Title: GFP-Atg11 interactome in phosphate-starved Saccharomyces cerevisiae with plasmid-borne wild-type Pho81

GFP-tagged Atg11 was isolated with anti-GFP from phosphate-starved yeast that lack the chromosomal PHO81 gene and carry wild-type Pho81 on a plasmid, and compared with GFP alone. Atg11 anchors the Atg1 kinase complex to selective autophagy receptors. Pho81 senses phospho-metabolites through its SPX domain and binds Atg11.

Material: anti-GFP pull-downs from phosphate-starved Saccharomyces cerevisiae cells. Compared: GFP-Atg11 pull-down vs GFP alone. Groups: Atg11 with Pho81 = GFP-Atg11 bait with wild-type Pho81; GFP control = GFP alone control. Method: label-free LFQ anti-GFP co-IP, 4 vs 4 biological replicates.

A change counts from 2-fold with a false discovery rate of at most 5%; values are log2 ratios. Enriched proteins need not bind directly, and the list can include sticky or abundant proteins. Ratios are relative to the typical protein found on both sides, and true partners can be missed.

Of 658 proteins tested, 45 were enriched.

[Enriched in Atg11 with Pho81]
{"Gene": "ATG11", "Protein": "Autophagy-related protein 11", "Log2 fold change": "+16.1", "Consistent replicates": "4/4"}
{"Gene": "APE1", "Protein": "Vacuolar aminopeptidase 1", "Log2 fold change": "+13.1", "Consistent replicates": "4/4"}
{"Gene": "ATG17", "Protein": "Autophagy-related protein 17", "Log2 fold change": "+7.9", "Consistent replicates": "4/4"}
{"Gene": "NIP1", "Protein": "Eukaryotic translation initiation factor 3 subunit C", "Log2 fold change": "+7.6", "Consistent replicates": "4/4"}
{"Gene": "TY2B-C", "Protein": "Transposon Ty2-C Gag-Pol polyprotein", "Log2 fold change": "+6.5", "Consistent replicates": "4/4"}
{"Gene": "TY1A-GR1/TY1A-ML2/TY1A-LR3/…", "Protein": "Transposon Ty1-GR1 Gag polyprotein", "Log2 fold change": "+5.8", "Consistent replicates": "4/4"}
{"Gene": "TY1A-JR2", "Protein": "Transposon Ty1-JR2 Gag polyprotein", "Log2 fold change": "+5.7", "Consistent replicates": "4/4"}
{"Gene": "TIF34", "Protein": "Eukaryotic translation initiation factor 3 subunit I", "Log2 fold change": "+5.5", "Consistent replicates": "4/4"}
{"Gene": "TY1B-ML2/TY1B-A", "Protein": "Transposon Ty1-ML2 Gag-Pol polyprotein", "Log2 fold change": "+5.0", "Consistent replicates": "4/4"}
{"Gene": "TY1B-MR1", "Protein": "Transposon Ty1-MR1 Gag-Pol polyprotein", "Log2 fold change": "+5.0", "Consistent replicates": "4/4"}
{"Gene": "PHO81", "Protein": "Phosphate system positive regulatory protein PHO81", "Log2 fold change": "+4.9", "Consistent replicates": "4/4"}
{"Gene": "RPG1", "Protein": "Eukaryotic translation initiation factor 3 subunit A", "Log2 fold change": "+3.8", "Consistent replicates": "4/4"}
{"Gene": "TY1B-PR2/TY1B-DR5", "Protein": "Transposon Ty1-PR2 Gag-Pol polyprotein", "Log2 fold change": "+3.6", "Consistent replicates": "4/4"}
{"Gene": "MYO2", "Protein": "Myosin-2", "Log2 fold change": "+3.4", "Consistent replicates": "4/4"}
{"Gene": "ARG1", "Protein": "Argininosuccinate synthase", "Log2 fold change": "+3.1", "Consistent replicates": "4/4"}
{"Gene": "BMH2", "Protein": "Protein BMH2", "Log2 fold change": "+2.9", "Consistent replicates": "4/4"}
{"Gene": "TIF35", "Protein": "Eukaryotic translation initiation factor 3 subunit G", "Log2 fold change": "+2.5", "Consistent replicates": "4/4"}
{"Gene": "RCK2", "Protein": "Serine/threonine-protein kinase RCK2", "Log2 fold change": "+2.3", "Consistent replicates": "4/4"}
{"Gene": "ADO1", "Protein": "Adenosine kinase", "Log2 fold change": "+1.9", "Consistent replicates": "4/4"}
{"Gene": "GDH1", "Protein": "NADP-specific glutamate dehydrogenase 1", "Log2 fold change": "+1.9", "Consistent replicates": "4/4"}
{"Gene": "URA2", "Protein": "Multifunctional protein URA2", "Log2 fold change": "+1.8", "Consistent replicates": "4/4"}
{"Gene": "ADE57", "Protein": "Bifunctional purine biosynthetic protein ADE5,7", "Log2 fold change": "+1.7", "Consistent replicates": "4/4"}
{"Gene": "GLN1", "Protein": "Glutamine synthetase", "Log2 fold change": "+1.6", "Consistent replicates": "4/4"}
{"Gene": "TDH2", "Protein": "Glyceraldehyde-3-phosphate dehydrogenase 2", "Log2 fold change": "+1.3", "Consistent replicates": "4/4"}
{"Gene": "MIR1", "Protein": "Mitochondrial phosphate carrier protein", "Log2 fold change": "+1.3", "Consistent replicates": "3/3"}
{"Gene": "TKL1", "Protein": "Transketolase 1", "Log2 fold change": "+1.1", "Consistent replicates": "4/4"}
{"Gene": "SRY1", "Protein": "L-threo-3-hydroxyaspartate ammonia-lyase", "Log2 fold change": "+1.1", "Consistent replicates": "4/4"}
{"Gene": "NSR1", "Protein": "Nuclear localization sequence-binding protein", "Log2 fold change": "+1.0", "Consistent replicates": "4/4"}
{"Gene": "NOP19", "Protein": "Nucleolar protein 19", "Log2 fold change": "+1.0", "Consistent replicates": "4/4"}

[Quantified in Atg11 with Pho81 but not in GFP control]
{"Gene": "ATG31", "Protein": "Autophagy-related protein 31", "Replicates detected": "4/4"}
{"Gene": "ATG19", "Protein": "Autophagy-related protein 19", "Replicates detected": "4/4"}
{"Gene": "ATG29", "Protein": "Autophagy-related protein 29", "Replicates detected": "4/4"}
{"Gene": "ATG1", "Protein": "Serine/threonine-protein kinase ATG1", "Replicates detected": "4/4"}
{"Gene": "TY1B-PR1", "Protein": "Transposon Ty1-PR1 Gag-Pol polyprotein", "Replicates detected": "4/4"}
{"Gene": "TY2A-C", "Protein": "Transposon Ty2-C Gag polyprotein", "Replicates detected": "4/4"}
{"Gene": "TRS31", "Protein": "Trafficking protein particle complex subunit 31", "Replicates detected": "4/4"}
{"Gene": "TRS33", "Protein": "Trafficking protein particle complex subunit 33", "Replicates detected": "4/4"}
{"Gene": "ATG39", "Protein": "Autophagy-related protein 39", "Replicates detected": "4/4"}
{"Gene": "PRI1", "Protein": "DNA primase small subunit", "Replicates detected": "4/4"}
{"Gene": "PRS3", "Protein": "Ribose-phosphate pyrophosphokinase 3", "Replicates detected": "4/4"}
{"Gene": "TY1B-H", "Protein": "Transposon Ty1-H Gag-Pol polyprotein", "Replicates detected": "4/4"}
{"Gene": "BNR1", "Protein": "BNI1-related protein 1", "Replicates detected": "4/4"}
{"Gene": "TRP3", "Protein": "Multifunctional tryptophan biosynthesis protein", "Replicates detected": "4/4"}
{"Gene": "TRS85", "Protein": "Trafficking protein particle complex III-specific subunit 85", "Replicates detected": "4/4"}
{"Gene": "RBS1", "Protein": "RNA-binding suppressor of PAS kinase protein 1", "Replicates detected": "4/4"}

The selective autophagy receptors Atg19 and Atg39 were detected only with Atg11, together with Atg1, Atg29 and Atg31. The Atg19 cargo Ape1 is enriched several-thousand-fold, alongside Ty1 and Ty2 retrotransposon Gag proteins. Pho81 is enriched about 30-fold, and eIF3 subunits also co-purify.